## SLC34A3 (Sodium-dependent phosphate transport protein 2C), Homo sapiens

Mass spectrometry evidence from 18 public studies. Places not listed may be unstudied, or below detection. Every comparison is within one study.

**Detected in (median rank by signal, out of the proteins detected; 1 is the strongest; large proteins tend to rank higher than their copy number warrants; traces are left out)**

midbrain organoids	no. 2200 of 6300 (1 study)
pancreatic tumor	no. 3200 of 8200 (2 studies, 2900 to 3500)
kidney tubulointerstitium	no. 3000 of 6800 (1 study)
embryoid bodies	no. 2700 of 4700 (1 study)
liver spheroids	no. 3100 of 5900 (1 study)
kidney	no. 2900 of 4500 (1 study)
kidney tubules	no. 3200 of 5000 (1 study)
kidney cortex	no. 4000 of 6200 (1 study)
MRC-5 cells	no. 4000 of 5900 (1 study)
cerebral organoids	no. 4900 of 7800 (1 study)
osteoblasts	no. 4900 of 7100 (1 study)

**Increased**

TGF-β1 (24 h) vs untreated [culture medium of human kidney PDGFRβ+ mesenchymal cells]: 1.5× (n=3)
TGF-β1 (48 h) vs untreated [culture medium of human kidney PDGFRβ+ mesenchymal cells]: 1.8× (n=3)
TGF-β1 (96 h) vs untreated [culture medium of human kidney PDGFRβ+ mesenchymal cells]: 1.7× (n=3)
TGF-β for 48 h (samples labelled tgfb_1ug) vs untreated [primary human kidney proximal tubular epithelial cells (hTECs) expanded in culture]: 1.4× (n=3)
TGF-β for 48 h (samples labelled tgfb_2ug) vs untreated [primary human kidney proximal tubular epithelial cells (hTECs) expanded in culture]: 1.3× (n=3)

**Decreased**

JPH203 vs untreated [human MIA PaCa-2 pancreatic cancer cells]: 1.4× (n=3)
2 days after wounding vs 1 day after wounding [full-thickness skin biopsies from leg wounds of healthy older adults]: 1.7× (n=14)
7 days after wounding vs 1 day after wounding [full-thickness skin biopsies from leg wounds of healthy older adults]: 1.4× (n=14)
reconditioning with whole blood vs decellularized [tissue-engineered human veins]: 1.6× (n=15)

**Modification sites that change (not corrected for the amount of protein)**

S72 phosphorylation (Q8N130): okadaic acid vs untreated [human retinal pigment epithelial cells]: 1.6× lower (n=3)